Arabidopsis thaliana At4g13360 3-hydroxyisobutyryl-CoA hydrolase-like protein 3, mitochondrial

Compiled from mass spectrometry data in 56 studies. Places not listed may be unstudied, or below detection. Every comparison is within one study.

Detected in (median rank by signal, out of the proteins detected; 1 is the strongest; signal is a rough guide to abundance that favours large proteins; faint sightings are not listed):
cell suspension culture: rank 710 of 4800 (1 study)
dry seed: rank 550 of 2800 (1 study)
seed: rank 640 of 1400 (3 studies, 400 to 950)
leaf epidermis: rank 1100 of 3700 (1 study)
whole plant: rank 1300 of 4600 (5 studies, 590 to 1900)
cultured cells: rank 1500 of 5100 (2 studies, 1100 to 1900)
root: rank 1600 of 4800 (7 studies, 540 to 2500)
leaf epidermis (Arabidopsis thaliana with Fusarium graminearum): rank 1400 of 3600 (1 study)
leaf: rank 1300 of 2800 (11 studies, middle half 1100 to 1400)
seedling: rank 1500 of 3900 (18 studies, middle half 1200 to 1700)
seedling (Arabidopsis thaliana with Actinacidiphila cocklensis): rank 1400 of 2400 (1 study)
seedling (Arabidopsis thaliana with Actinacidiphila bryophytorum): rank 1500 of 2400 (1 study)
shoot: rank 2700 of 4400 (5 studies, 1600 to 2800)
rosette: rank 2600 of 3800 (3 studies, 1200 to 3400)

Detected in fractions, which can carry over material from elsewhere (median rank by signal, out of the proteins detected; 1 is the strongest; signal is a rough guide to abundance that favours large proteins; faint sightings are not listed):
hypocotyl, cytosol: rank 360 of 2900 (1 study)
leaf apoplast, apoplastic fluid (Arabidopsis thaliana with Albugo laibachii): rank 430 of 2000 (1 study)
leaf apoplast, apoplastic fluid: rank 500 of 1800 (1 study)
leaf apoplast, apoplastic fluid (Arabidopsis thaliana with Albugo candida): rank 560 of 2000 (1 study)
seed, monosomes: rank 1000 of 6300 (1 study)
seed, polysomes: rank 1100 of 5300 (1 study)
cell suspension culture, soluble fraction: rank 1400 of 6000 (1 study)

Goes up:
iron deficiency vs control, in rosette leaves of hydroponically grown Arabidopsis thaliana Col-0 plants: 1.7-fold (n=4)
simultaneous copper and iron deficiency vs control, in rosette leaves of hydroponically grown Arabidopsis thaliana Col-0 plants: 2.3-fold (n=4)
var1-1 mutant vs wild type, under cold stress at 12 °C, in whole Arabidopsis thaliana plants: 2.2-fold (n=3)
carbon starvation vs control with carbon, in Arabidopsis thaliana Col-0 plants: 1.6-fold (n=4)
carbon starvation vs control with carbon, in atg5 knockout, in Arabidopsis thaliana plants: 1.6-fold (n=4)
carbon starvation vs control with carbon, in atg7 knockout, in Arabidopsis thaliana plants: 1.5-fold (n=4)
nitrogen starvation vs control with nitrogen, in atg7 knockout, in Arabidopsis thaliana plants: 1.6-fold (n=4)
carbon starvation vs control with carbon, in atg8 nine-gene mutant, in Arabidopsis thaliana plants: 1.6-fold (n=4)

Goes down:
48 h vs 26 h after imbibition, in seeds of Arabidopsis thaliana Col-0: 1.7-fold (n=3)
72 h white light vs 0 h (etiolated), in whole seedlings of Arabidopsis thaliana Col-0 grown 3 days in the dark: 2-fold (n=3)
96 h white light vs 0 h (etiolated), in whole seedlings of Arabidopsis thaliana Col-0 grown 3 days in the dark: 1.8-fold (n=3)

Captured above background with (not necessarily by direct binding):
MTF BirA mitochondrial pull-down vs wild-type control pull-down, in streptavidin pull-downs of mitochondria from Arabidopsis thaliana root cell cultures: 2.5-fold (n=3)
mRACE pull-down of MTF-labelled mitochondria vs wild-type negative control, root cultures, in mRACE affinity purifications from Arabidopsis thaliana root cultures: 2.4-fold (n=3)